## Oryctolagus cuniculus Hemoglobin subunit alpha-1/2 (P01948)

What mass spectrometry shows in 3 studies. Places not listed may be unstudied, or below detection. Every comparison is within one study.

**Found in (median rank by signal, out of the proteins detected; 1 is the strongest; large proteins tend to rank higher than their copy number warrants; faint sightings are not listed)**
- liver: no. 16 of 1100 (1 study)
- heart left ventricle: no. 37 of 4300 (1 study)
- liver (Oryctolagus cuniculus with Rabbit haemorrhagic disease virus): no. 43 of 1200 (1 study)
- seminal plasma: no. 290 of 460 (1 study)